# PLEOSDRAFT_1043428 (DOPA-like domain-containing protein) in Pleurotus ostreatus

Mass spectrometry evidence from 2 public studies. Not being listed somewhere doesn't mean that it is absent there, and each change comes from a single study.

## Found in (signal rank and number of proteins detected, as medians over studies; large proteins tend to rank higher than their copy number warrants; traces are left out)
cultured cells; rank 2200 of 3900 (1 study)

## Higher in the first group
Pleurotus ostreatus mycelium grown in submerged culture | xylose only vs glucose only as carbon source | 2.9× (n=2)
Pleurotus ostreatus mycelium grown in submerged culture | 30% glucose/70% xylose vs glucose only as carbon source | 4.9× (n=2)